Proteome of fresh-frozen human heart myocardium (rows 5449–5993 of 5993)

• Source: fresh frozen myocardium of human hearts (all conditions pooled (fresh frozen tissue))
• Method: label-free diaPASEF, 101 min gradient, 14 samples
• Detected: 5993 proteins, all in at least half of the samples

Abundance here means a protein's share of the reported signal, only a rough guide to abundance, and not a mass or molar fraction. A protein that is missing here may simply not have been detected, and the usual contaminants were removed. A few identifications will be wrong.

GCFC2: 3.5 ppm, seen in 12 of 14; MXRA5: 3.5 ppm, seen in 9 of 14; WDR18: 3.5 ppm, seen in 12 of 14; FBXW5: 3.5 ppm; CTTNBP2NL: 3.5 ppm, seen in 13 of 14; REEP3: 3.5 ppm, seen in 8 of 14; MINDY3: 3.5 ppm; NUP153: 3.5 ppm, seen in 10 of 14; TUSC3: 3.5 ppm, seen in 10 of 14; PLEKHF2: 3.5 ppm, seen in 12 of 14; HIP1R: 3.5 ppm, seen in 13 of 14; SLC4A1AP: 3.5 ppm; AQR: 3.5 ppm; PLOD2: 3.5 ppm, seen in 12 of 14; ASPG: 3.5 ppm; EXOSC6: 3.4 ppm; BNIP3L: 3.4 ppm, seen in 9 of 14; NGFR: 3.4 ppm, seen in 13 of 14; NPL: 3.4 ppm, seen in 12 of 14; ANAPC5: 3.4 ppm; FAM120C: 3.4 ppm; ATL1: 3.4 ppm; C9orf72: 3.4 ppm; GPR155: 3.4 ppm; BCCIP: 3.4 ppm, seen in 8 of 14; PHF10: 3.4 ppm, seen in 10 of 14; CARNS1: 3.4 ppm, seen in 13 of 14; AP3M2: 3.4 ppm, seen in 11 of 14; RBPJ: 3.4 ppm.
PGLYRP1: 3.4 ppm, seen in 11 of 14; CCL18: 3.4 ppm, seen in 7 of 14; CDH11: 3.4 ppm, seen in 8 of 14; DDX41: 3.4 ppm; L1CAM: 3.4 ppm, seen in 11 of 14; METTL16: 3.4 ppm; GYPA: 3.4 ppm, seen in 11 of 14; ARHGEF15: 3.4 ppm; DERL2: 3.3 ppm, seen in 10 of 14; MICAL1: 3.3 ppm; SEPSECS: 3.3 ppm; FASTKD3: 3.3 ppm, seen in 10 of 14; DMGDH: 3.3 ppm, seen in 11 of 14; PAG1: 3.3 ppm, seen in 11 of 14; ORMDL2: 3.3 ppm, seen in 8 of 14; BTBD1: 3.3 ppm, seen in 11 of 14; ARHGAP12: 3.3 ppm; NHP2: 3.3 ppm, seen in 12 of 14; ARHGAP27: 3.3 ppm, seen in 13 of 14; SPTLC2: 3.3 ppm; ZNF622: 3.3 ppm, seen in 12 of 14; TRAM2: 3.3 ppm, seen in 9 of 14; PRKD2: 3.3 ppm; CCL14: 3.3 ppm, seen in 7 of 14; RBSN: 3.3 ppm; HEG1: 3.3 ppm, seen in 11 of 14; MED4: 3.3 ppm, seen in 13 of 14; UBQLN4: 3.3 ppm, seen in 11 of 14; MAGI1: 3.3 ppm, seen in 13 of 14.
DPH1: 3.3 ppm; GANC: 3.3 ppm, seen in 12 of 14; ALKBH5: 3.3 ppm, seen in 12 of 14; EFR3B: 3.2 ppm, seen in 13 of 14; CEBPZOS: 3.2 ppm, seen in 9 of 14; UROC1: 3.2 ppm, seen in 7 of 14; PLIN1: 3.2 ppm, seen in 7 of 14; CHL1: 3.2 ppm, seen in 12 of 14; SACS: 3.2 ppm, seen in 11 of 14; TCAIM: 3.2 ppm; TEX10: 3.2 ppm; ABHD6: 3.2 ppm, seen in 12 of 14; PTPN3: 3.2 ppm, seen in 10 of 14; SLC38A7: 3.2 ppm, seen in 11 of 14; CHPF: 3.2 ppm, seen in 13 of 14; AKAP11: 3.2 ppm, seen in 13 of 14; TLR2: 3.2 ppm, seen in 10 of 14; KEAP1: 3.2 ppm, seen in 13 of 14; TUBE1: 3.2 ppm; EBNA1BP2: 3.2 ppm, seen in 9 of 14; ZNF638: 3.2 ppm, seen in 13 of 14; FNDC3B: 3.2 ppm; STX6: 3.2 ppm, seen in 9 of 14; ERCC4: 3.1 ppm, seen in 10 of 14; GTDC1: 3.1 ppm, seen in 13 of 14; PRPF3: 3.1 ppm; PHIP: 3.1 ppm; SPIRE1: 3.1 ppm, seen in 12 of 14; FBXW2: 3.1 ppm.
LPIN3: 3.1 ppm, seen in 13 of 14; DDR2: 3.1 ppm, seen in 13 of 14; LRRC28: 3.1 ppm; ADAMTS1: 3.1 ppm; TGFBRAP1: 3.1 ppm; TAOK2: 3.1 ppm; CLEC14A: 3.1 ppm, seen in 12 of 14; PRMT3: 3.1 ppm; UPF3B: 3.1 ppm, seen in 8 of 14; FCGR2B/FCGR2C: 3.1 ppm, seen in 11 of 14; HERC3: 3.1 ppm; FIP1L1: 3.1 ppm, seen in 12 of 14; TRMT5: 3.1 ppm; ARFGAP3: 3.1 ppm; NOTCH3: 3.1 ppm; GDA: 3.1 ppm, seen in 8 of 14; ADAMTSL1: 3 ppm, seen in 11 of 14; MYO9B: 3 ppm, seen in 11 of 14; PTPRK: 3 ppm, seen in 8 of 14; CHIT1: 3 ppm, seen in 11 of 14; DNMBP: 3 ppm; F11: 3 ppm, seen in 7 of 14; ALDH1A3: 3 ppm, seen in 10 of 14; TRIM56: 3 ppm; TTL: 3 ppm, seen in 9 of 14; IGHV1-69D: 3 ppm, seen in 7 of 14; EXOSC10: 3 ppm, seen in 13 of 14; ARAP3: 3 ppm; PUM3: 3 ppm, seen in 13 of 14.
SPHK2: 3 ppm; XPO6: 3 ppm, seen in 11 of 14; HECTD4: 3 ppm, seen in 11 of 14; WDR11: 3 ppm; NOL6: 3 ppm, seen in 13 of 14; CNDP1: 3 ppm, seen in 9 of 14; ZSWIM8: 3 ppm; ST3GAL6: 3 ppm, seen in 8 of 14; ARFRP1: 3 ppm; PAK1: 3 ppm, seen in 13 of 14; PBRM1: 3 ppm, seen in 12 of 14; DENND5B: 3 ppm, seen in 11 of 14; SAMD9: 3 ppm, seen in 11 of 14; THOC7: 3 ppm, seen in 8 of 14; WDR73: 3 ppm, seen in 13 of 14; HEATR1: 3 ppm; PAK1IP1: 2.9 ppm; FBN2: 2.9 ppm, seen in 7 of 14; OSBPL10: 2.9 ppm, seen in 13 of 14; CUEDC1: 2.9 ppm, seen in 9 of 14; ARHGAP4: 2.9 ppm; BMS1: 2.9 ppm, seen in 13 of 14; NRIP2: 2.9 ppm, seen in 9 of 14; LCP2: 2.9 ppm, seen in 12 of 14; RPRD2: 2.9 ppm; ANAPC1: 2.9 ppm; SLC25A29: 2.9 ppm, seen in 10 of 14; UQCC3: 2.9 ppm, seen in 9 of 14; MYD88: 2.9 ppm, seen in 12 of 14.
POLDIP3: 2.9 ppm, seen in 9 of 14; SCAI: 2.9 ppm, seen in 12 of 14; SNW1: 2.9 ppm, seen in 8 of 14; CERS4: 2.9 ppm, seen in 9 of 14; MEST: 2.9 ppm, seen in 13 of 14; VAV2: 2.9 ppm; CDC40: 2.9 ppm, seen in 11 of 14; CCDC85C: 2.9 ppm, seen in 10 of 14; PRG2: 2.9 ppm, seen in 7 of 14; NME6: 2.9 ppm; RNASEL: 2.8 ppm; HERC1: 2.8 ppm; IRS1: 2.8 ppm, seen in 11 of 14; TBC1D2B: 2.8 ppm; PTPRS: 2.8 ppm; STARD3NL: 2.8 ppm, seen in 10 of 14; IVNS1ABP: 2.8 ppm, seen in 11 of 14; PLCB1: 2.8 ppm; ERO1B: 2.8 ppm; USP46: 2.8 ppm, seen in 13 of 14; ZMYND8: 2.8 ppm, seen in 10 of 14; SMCO1: 2.8 ppm, seen in 13 of 14; RWDD3: 2.8 ppm, seen in 11 of 14; SH3BP5L: 2.8 ppm, seen in 12 of 14; PDSS2: 2.8 ppm; PAF1: 2.8 ppm; TRIM22: 2.8 ppm, seen in 10 of 14; SLC12A9: 2.8 ppm, seen in 12 of 14; INHBE: 2.8 ppm, seen in 11 of 14.
MAP3K6: 2.8 ppm; CDC16: 2.8 ppm, seen in 8 of 14; RGS10: 2.8 ppm; ENPP2: 2.8 ppm, seen in 11 of 14; PHAX: 2.8 ppm, seen in 11 of 14; PAFAH2: 2.7 ppm, seen in 12 of 14; STX10: 2.7 ppm, seen in 9 of 14; MPHOSPH10: 2.7 ppm, seen in 11 of 14; AKT3: 2.7 ppm; AAGAB: 2.7 ppm, seen in 8 of 14; WDR47: 2.7 ppm, seen in 13 of 14; MGAT2: 2.7 ppm, seen in 12 of 14; CROCC: 2.7 ppm, seen in 12 of 14; DOP1B: 2.7 ppm, seen in 9 of 14; F5: 2.7 ppm, seen in 10 of 14; HMGN2: 2.7 ppm, seen in 9 of 14; AMPD3: 2.7 ppm; HEATR3: 2.7 ppm; IGSF1: 2.7 ppm, seen in 11 of 14; SEC14L4: 2.7 ppm, seen in 9 of 14; DUSP22: 2.7 ppm, seen in 12 of 14; LARP4: 2.7 ppm; LYNX1: 2.7 ppm, seen in 10 of 14; SNX14: 2.7 ppm, seen in 12 of 14; ANAPC16: 2.7 ppm, seen in 13 of 14; ZC3H12C: 2.7 ppm, seen in 13 of 14; IRAG1: 2.6 ppm, seen in 10 of 14; SLC25A15: 2.6 ppm, seen in 9 of 14; UTP4: 2.6 ppm, seen in 12 of 14.
EDC3: 2.6 ppm, seen in 12 of 14; ABCD2: 2.6 ppm, seen in 10 of 14; SNRNP27: 2.6 ppm, seen in 7 of 14; POGZ: 2.6 ppm, seen in 12 of 14; CASP6: 2.6 ppm; MCM5: 2.6 ppm, seen in 10 of 14; SENP3: 2.6 ppm, seen in 9 of 14; FHIP1B: 2.6 ppm, seen in 8 of 14; CALCRL: 2.6 ppm, seen in 10 of 14; NT5M: 2.6 ppm, seen in 12 of 14; MB21D2: 2.6 ppm, seen in 10 of 14; MCM7: 2.6 ppm; WASHC2C: 2.6 ppm, seen in 9 of 14; GJA3: 2.6 ppm, seen in 8 of 14; RALGAPA2: 2.6 ppm; TSPAN15: 2.6 ppm, seen in 10 of 14; HMCN2: 2.6 ppm; RNF25: 2.5 ppm; PGAP4: 2.5 ppm, seen in 11 of 14; IRF2BP1: 2.5 ppm, seen in 7 of 14; ALMS1: 2.5 ppm, seen in 7 of 14; XPNPEP2: 2.5 ppm, seen in 11 of 14; KCTD21: 2.5 ppm, seen in 10 of 14; EXTL3: 2.5 ppm, seen in 12 of 14; TMEM161A: 2.5 ppm, seen in 10 of 14; CCDC97: 2.5 ppm, seen in 9 of 14; BLOC1S4: 2.5 ppm, seen in 8 of 14; HTRA3: 2.5 ppm, seen in 9 of 14; ARRDC1: 2.5 ppm, seen in 13 of 14.
COX10: 2.5 ppm, seen in 10 of 14; GGA3: 2.5 ppm, seen in 8 of 14; ISG20: 2.5 ppm, seen in 12 of 14; C2CD2L: 2.5 ppm, seen in 13 of 14; DENND5A: 2.5 ppm, seen in 12 of 14; IL33: 2.5 ppm, seen in 13 of 14; TSPYL5: 2.5 ppm, seen in 10 of 14; KHDRBS3: 2.4 ppm, seen in 9 of 14; ASRGL1: 2.4 ppm; HMGCS1: 2.4 ppm, seen in 11 of 14; ISY1: 2.4 ppm, seen in 11 of 14; ABCC5: 2.4 ppm, seen in 12 of 14; C1GALT1C1: 2.4 ppm, seen in 10 of 14; SLC4A4: 2.4 ppm, seen in 13 of 14; INTS14: 2.4 ppm; ADGRF5: 2.4 ppm; KXD1: 2.4 ppm, seen in 13 of 14; PTBP3: 2.4 ppm, seen in 11 of 14; ORC3: 2.4 ppm; PRRC2A: 2.4 ppm, seen in 9 of 14; TELO2: 2.4 ppm, seen in 12 of 14; LARP4B: 2.4 ppm, seen in 13 of 14; NFKBIA: 2.4 ppm, seen in 12 of 14; GTF2H4: 2.4 ppm, seen in 13 of 14; USP32: 2.4 ppm, seen in 8 of 14; THOC5: 2.4 ppm, seen in 10 of 14; FYN: 2.4 ppm; TBX20: 2.4 ppm, seen in 12 of 14; ANKLE2: 2.4 ppm, seen in 11 of 14.
MFSD3: 2.4 ppm, seen in 8 of 14; HACE1: 2.4 ppm; ABHD13: 2.4 ppm, seen in 8 of 14; CHLSN: 2.4 ppm, seen in 9 of 14; MAP3K3: 2.4 ppm, seen in 8 of 14; QSOX2: 2.4 ppm; MYL1: 2.4 ppm, seen in 8 of 14; RANBP10: 2.4 ppm, seen in 12 of 14; RAPGEF3: 2.4 ppm, seen in 13 of 14; MCM4: 2.3 ppm, seen in 10 of 14; CYB5R4: 2.3 ppm, seen in 7 of 14; FLCN: 2.3 ppm, seen in 13 of 14; POLR3B: 2.3 ppm; HYAL2: 2.3 ppm, seen in 13 of 14; OMD: 2.3 ppm, seen in 7 of 14; COLEC11: 2.3 ppm, seen in 7 of 14; PXDNL: 2.3 ppm, seen in 10 of 14; RXRA: 2.3 ppm, seen in 12 of 14; ABCC4: 2.3 ppm, seen in 12 of 14; TLR3: 2.3 ppm, seen in 10 of 14; POLR3C: 2.3 ppm, seen in 8 of 14; IGHV2-70: 2.3 ppm, seen in 9 of 14; ANO1: 2.3 ppm, seen in 11 of 14; HEATR6: 2.3 ppm; ATP6V0A2: 2.3 ppm, seen in 9 of 14; BYSL: 2.3 ppm; ENTPD5: 2.3 ppm, seen in 10 of 14; MED23: 2.3 ppm; RSF1: 2.3 ppm, seen in 13 of 14.
CCM2: 2.3 ppm; MEIS1: 2.3 ppm, seen in 9 of 14; TGFB2: 2.3 ppm, seen in 7 of 14; POLR3A: 2.3 ppm, seen in 12 of 14; PIPOX: 2.3 ppm, seen in 10 of 14; MZT2B/MZT2A: 2.2 ppm, seen in 11 of 14; MIB1: 2.2 ppm, seen in 8 of 14; INPP5J: 2.2 ppm, seen in 11 of 14; HDAC4: 2.2 ppm, seen in 13 of 14; IL16: 2.2 ppm, seen in 13 of 14; ART4: 2.2 ppm, seen in 9 of 14; PMF1: 2.2 ppm, seen in 12 of 14; PPIL2: 2.2 ppm, seen in 13 of 14; PANK2: 2.2 ppm; SEC23B: 2.2 ppm, seen in 11 of 14; DEF8: 2.2 ppm, seen in 10 of 14; DCAF1: 2.2 ppm; LPA: 2.2 ppm, seen in 8 of 14; GPKOW: 2.2 ppm, seen in 10 of 14; TMUB2: 2.1 ppm, seen in 8 of 14; MMP14: 2.1 ppm, seen in 7 of 14; RSC1A1: 2.1 ppm, seen in 10 of 14; CCDC69: 2.1 ppm, seen in 13 of 14; NEU3: 2.1 ppm, seen in 11 of 14; MICU3: 2.1 ppm, seen in 12 of 14; ATP6AP2: 2.1 ppm, seen in 12 of 14; PUSL1: 2.1 ppm, seen in 10 of 14; LRCH1: 2.1 ppm, seen in 10 of 14; TRIM65: 2.1 ppm, seen in 12 of 14.
YTHDC1: 2.1 ppm, seen in 12 of 14; SFXN5: 2.1 ppm, seen in 8 of 14; INTS4: 2.1 ppm; AMACR: 2 ppm, seen in 12 of 14; CCNDBP1: 2 ppm, seen in 9 of 14; SRC: 2 ppm, seen in 13 of 14; SEC62: 2 ppm, seen in 7 of 14; ERCC2: 2 ppm, seen in 13 of 14; BIRC2: 2 ppm, seen in 10 of 14; MBD3: 2 ppm, seen in 13 of 14; DNAJC1: 2 ppm, seen in 9 of 14; GTF3C1: 2 ppm, seen in 11 of 14; DNAJB9: 2 ppm, seen in 7 of 14; ARHGAP23: 2 ppm, seen in 13 of 14; CPB1: 2 ppm, seen in 7 of 14; CARMIL1: 2 ppm, seen in 7 of 14; MOV10: 2 ppm, seen in 11 of 14; KIAA1191: 2 ppm, seen in 9 of 14; TMF1: 2 ppm, seen in 8 of 14; RNF146: 2 ppm, seen in 11 of 14; NUDT18: 2 ppm, seen in 12 of 14; FBXO38: 2 ppm; ASB15: 2 ppm, seen in 8 of 14; STX11: 1.9 ppm, seen in 13 of 14; TBC1D25: 1.9 ppm; AP5M1: 1.9 ppm, seen in 13 of 14; XRCC4: 1.9 ppm, seen in 9 of 14; SRP19: 1.9 ppm, seen in 9 of 14; CD2BP2: 1.9 ppm, seen in 8 of 14.
ZFTRAF1: 1.9 ppm, seen in 11 of 14; CTF1: 1.9 ppm, seen in 8 of 14; FAM151A: 1.9 ppm, seen in 10 of 14; RFC2: 1.9 ppm, seen in 11 of 14; UMAD1: 1.9 ppm, seen in 10 of 14; NLE1: 1.9 ppm, seen in 12 of 14; CPD: 1.9 ppm, seen in 8 of 14; ARHGAP29: 1.9 ppm, seen in 7 of 14; IGKV1-8: 1.9 ppm, seen in 7 of 14; MLH1: 1.9 ppm; AMDHD1: 1.9 ppm, seen in 7 of 14; TRRAP: 1.9 ppm; CCDC9B: 1.9 ppm, seen in 8 of 14; HBM: 1.9 ppm, seen in 12 of 14; SRPX2: 1.9 ppm, seen in 7 of 14; PRKCI: 1.9 ppm, seen in 13 of 14; EXOSC5: 1.8 ppm, seen in 13 of 14; CHRM2: 1.8 ppm, seen in 10 of 14; KTI12: 1.8 ppm, seen in 12 of 14; UPB1: 1.8 ppm, seen in 7 of 14; RAB3IP: 1.8 ppm; TRMT2A: 1.8 ppm, seen in 13 of 14; DHCR24: 1.8 ppm, seen in 7 of 14; GPAT4: 1.8 ppm, seen in 8 of 14; EXOSC1: 1.8 ppm, seen in 10 of 14; ZC3H4: 1.8 ppm, seen in 9 of 14; FAM8A1: 1.8 ppm, seen in 7 of 14; GBP4: 1.8 ppm, seen in 8 of 14; RSAD1: 1.8 ppm.
HFE: 1.8 ppm, seen in 10 of 14; ASPA: 1.8 ppm, seen in 9 of 14; NADK: 1.8 ppm, seen in 8 of 14; PTRH1: 1.8 ppm, seen in 9 of 14; STN1: 1.8 ppm, seen in 7 of 14; PBX1: 1.8 ppm, seen in 11 of 14; GXYLT1: 1.8 ppm; FBXL20: 1.7 ppm, seen in 9 of 14; RANGRF: 1.7 ppm, seen in 12 of 14; KRR1: 1.7 ppm, seen in 7 of 14; WDR7: 1.7 ppm; SGK3: 1.7 ppm; DNTTIP2: 1.7 ppm, seen in 9 of 14; METRNL: 1.7 ppm, seen in 8 of 14; MORF4L1: 1.7 ppm, seen in 11 of 14; WDR36: 1.7 ppm, seen in 11 of 14; KDELR3: 1.7 ppm, seen in 7 of 14; ERAL1: 1.7 ppm, seen in 13 of 14; NPR3: 1.7 ppm, seen in 9 of 14; NOC2L: 1.7 ppm, seen in 13 of 14; RPUSD3: 1.7 ppm, seen in 8 of 14; KYNU: 1.7 ppm, seen in 8 of 14; PIEZO1: 1.7 ppm; ARL6IP4: 1.7 ppm, seen in 9 of 14; KDM2A: 1.7 ppm, seen in 12 of 14; PZP: 1.6 ppm, seen in 7 of 14; AUP1: 1.6 ppm, seen in 11 of 14; TCIRG1: 1.6 ppm, seen in 7 of 14; NFIX: 1.6 ppm, seen in 7 of 14.
F8A1: 1.6 ppm, seen in 9 of 14; RUFY3: 1.6 ppm, seen in 11 of 14; RPAP1: 1.6 ppm, seen in 11 of 14; FMNL1: 1.6 ppm, seen in 11 of 14; SPECC1L: 1.6 ppm, seen in 11 of 14; CNOT11: 1.6 ppm, seen in 10 of 14; SYDE1: 1.6 ppm; WNT11: 1.6 ppm, seen in 8 of 14; LOXL2: 1.6 ppm, seen in 9 of 14; ICA1L: 1.6 ppm, seen in 8 of 14; DHX57: 1.6 ppm, seen in 13 of 14; PPP1R9A: 1.6 ppm, seen in 10 of 14; HECW2: 1.6 ppm, seen in 10 of 14; PDCD2: 1.6 ppm, seen in 11 of 14; RRP8: 1.6 ppm, seen in 7 of 14; CHERP: 1.5 ppm, seen in 7 of 14; MAP7D3: 1.5 ppm, seen in 8 of 14; PLD2: 1.5 ppm, seen in 11 of 14; FBXL15: 1.5 ppm, seen in 9 of 14; DDB2: 1.5 ppm, seen in 9 of 14; ROGDI: 1.5 ppm, seen in 7 of 14; MAP3K7: 1.5 ppm, seen in 12 of 14; HYKK: 1.5 ppm, seen in 10 of 14; DDX27: 1.5 ppm, seen in 7 of 14; RB1CC1: 1.5 ppm, seen in 9 of 14; PQBP1: 1.5 ppm, seen in 7 of 14; GLUD2: 1.5 ppm, seen in 7 of 14; DHRS7C: 1.5 ppm, seen in 7 of 14; DOCK11: 1.5 ppm, seen in 7 of 14.
ERCC3: 1.4 ppm, seen in 11 of 14; OSCP1: 1.4 ppm, seen in 10 of 14; NCOA7: 1.4 ppm, seen in 12 of 14; BLTP2: 1.4 ppm, seen in 11 of 14; HPS5: 1.4 ppm, seen in 10 of 14; CEP250: 1.4 ppm, seen in 11 of 14; CERS2: 1.4 ppm, seen in 7 of 14; LRRC1: 1.4 ppm, seen in 9 of 14; OGFOD1: 1.4 ppm, seen in 8 of 14; SLC12A6: 1.4 ppm, seen in 9 of 14; ARHGAP6: 1.4 ppm, seen in 12 of 14; BORCS6: 1.4 ppm, seen in 7 of 14; UBR2: 1.3 ppm, seen in 13 of 14; NIPBL: 1.3 ppm, seen in 12 of 14; CETP: 1.3 ppm, seen in 8 of 14; KPNA2: 1.3 ppm, seen in 9 of 14; SEMA3B: 1.3 ppm, seen in 7 of 14; HS2ST1: 1.3 ppm, seen in 9 of 14; ARHGAP21: 1.3 ppm, seen in 13 of 14; TUBGCP6: 1.3 ppm, seen in 13 of 14; RAB43: 1.3 ppm, seen in 9 of 14; SBF2: 1.3 ppm, seen in 9 of 14; ANAPC2: 1.2 ppm, seen in 12 of 14; ASB11: 1.2 ppm, seen in 12 of 14; ZFYVE26: 1.2 ppm, seen in 8 of 14; P2RX4: 1.2 ppm, seen in 8 of 14; AP4E1: 1.2 ppm; PPP4R2: 1.2 ppm, seen in 9 of 14; NBN: 1.2 ppm, seen in 7 of 14.
INTS5: 1.2 ppm, seen in 9 of 14; BTBD9: 1.2 ppm, seen in 9 of 14; WDR24: 1.2 ppm, seen in 7 of 14; CFAP36: 1.2 ppm, seen in 9 of 14; SEC61A2: 1.2 ppm, seen in 7 of 14; METTL14: 1.2 ppm, seen in 7 of 14; MKLN1: 1.2 ppm, seen in 13 of 14; DCP1A: 1.2 ppm, seen in 7 of 14; PUS7: 1.1 ppm, seen in 11 of 14; USP30: 1.1 ppm, seen in 11 of 14; GZMA: 1.1 ppm, seen in 9 of 14; DVL1: 1.1 ppm, seen in 7 of 14; ABCA5: 1.1 ppm, seen in 10 of 14; ADAMTSL2: 1.1 ppm, seen in 7 of 14; KLHL21: 1.1 ppm, seen in 7 of 14; CCDC186: 1.1 ppm, seen in 9 of 14; WDR81: 1.1 ppm, seen in 12 of 14; ODF2: 1.1 ppm, seen in 7 of 14; POU2F1: 1.1 ppm, seen in 7 of 14; HPSE: 1.1 ppm, seen in 8 of 14; DGKQ: 1.1 ppm; CASP4: 1.1 ppm, seen in 8 of 14; ULK1: 1.1 ppm, seen in 10 of 14; LBH: 1.1 ppm, seen in 8 of 14; THEMIS2: 1.1 ppm, seen in 7 of 14; PCDH12: 1.1 ppm, seen in 9 of 14; TTC9C: 1 ppm, seen in 7 of 14; UBR5: 1 ppm, seen in 10 of 14; SGF29: 1 ppm, seen in 7 of 14.
ARID1A: 1 ppm, seen in 12 of 14; POGLUT2: 1 ppm, seen in 9 of 14; TDP2: 1 ppm, seen in 9 of 14; UNC13B: 1 ppm, seen in 7 of 14; LONP2: 1 ppm, seen in 9 of 14; CDH6: 1 ppm, seen in 11 of 14; BLTP3A: 0.99 ppm, seen in 10 of 14; MARK1: 0.98 ppm, seen in 8 of 14; AP5S1: 0.98 ppm, seen in 9 of 14; MGAT5: 0.98 ppm, seen in 8 of 14; ATG101: 0.96 ppm, seen in 9 of 14; CHRD: 0.96 ppm, seen in 9 of 14; ALPK2: 0.96 ppm, seen in 8 of 14; TMEM168: 0.94 ppm, seen in 12 of 14; MON1A: 0.94 ppm, seen in 11 of 14; AFAP1: 0.91 ppm, seen in 12 of 14; ANKRD27: 0.89 ppm, seen in 9 of 14; PHF1: 0.89 ppm, seen in 7 of 14; TARBP1: 0.89 ppm, seen in 7 of 14; MTO1: 0.88 ppm, seen in 10 of 14; NLGN4X: 0.87 ppm, seen in 7 of 14; DPF2: 0.87 ppm, seen in 7 of 14; PHF2: 0.85 ppm, seen in 8 of 14; MALT1: 0.81 ppm, seen in 10 of 14; TBCK: 0.8 ppm, seen in 12 of 14; CLP1: 0.8 ppm, seen in 8 of 14; DDX47: 0.8 ppm, seen in 10 of 14; UTP20: 0.79 ppm, seen in 8 of 14; KIF3A: 0.79 ppm, seen in 7 of 14.
PARP10: 0.74 ppm, seen in 7 of 14; ATP7A: 0.73 ppm, seen in 7 of 14; ANGPT2: 0.72 ppm, seen in 7 of 14; RNF115: 0.68 ppm, seen in 10 of 14; INTS10: 0.67 ppm, seen in 10 of 14; GPR180: 0.64 ppm, seen in 8 of 14; RFT1: 0.63 ppm, seen in 9 of 14; DGKA: 0.62 ppm, seen in 7 of 14; VRK2: 0.61 ppm, seen in 7 of 14; RTKN: 0.54 ppm, seen in 7 of 14; ASB2: 0.54 ppm, seen in 8 of 14; HPGDS: 0.53 ppm, seen in 7 of 14; ZNF598: 0.51 ppm, seen in 7 of 14; PEX10: 0.51 ppm, seen in 8 of 14; ANKRD17: 0.5 ppm, seen in 7 of 14; MON1B: 0.46 ppm, seen in 7 of 14; GCC2: 0.45 ppm, seen in 7 of 14; TGOLN2: 0.45 ppm, seen in 7 of 14; ZC3H14: 0.44 ppm, seen in 9 of 14; ERCC1: 0.38 ppm, seen in 7 of 14; TTI1: 0.25 ppm, seen in 8 of 14; TCF4: 0.21 ppm, seen in 7 of 14; USP6NL: 0.2 ppm, seen in 9 of 14.